Title: Protein IN2-1 homolog B (GSTZ5), Oryza sativa [Q8H8U5]

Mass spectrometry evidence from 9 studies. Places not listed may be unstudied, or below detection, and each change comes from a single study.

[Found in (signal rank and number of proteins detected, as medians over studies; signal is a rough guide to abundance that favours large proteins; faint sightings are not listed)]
  seedling  #340 of 4200 (1 study)
  shoot  #710 of 4300 (1 study)
  shoot (Oryza sativa with Rhizoctonia solani)  #710 of 4300 (1 study)
  leaf  #2400 of 6200 (7 studies, 250 to 3700)
  seed  #2500 of 6000 (1 study)

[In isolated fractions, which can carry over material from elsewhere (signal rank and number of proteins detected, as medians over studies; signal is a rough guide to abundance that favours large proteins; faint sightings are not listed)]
  shoot, extracellular vesicles  #1200 of 3900 (1 study)